Title: Mtx1 Metaxin-1, Mesocricetus auratus

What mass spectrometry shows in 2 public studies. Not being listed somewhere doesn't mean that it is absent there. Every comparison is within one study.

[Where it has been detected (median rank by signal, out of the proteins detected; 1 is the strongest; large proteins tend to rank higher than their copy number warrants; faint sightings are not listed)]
- BHK-21 cells [rank 1400 of 7000 (1 study)]
- inferior colliculus [rank 1900 of 5000 (1 study)]

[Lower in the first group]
- hamster BHK-21 fibroblast cells | 4 °C cold exposure vs 37 °C | 1.3-fold (n=4)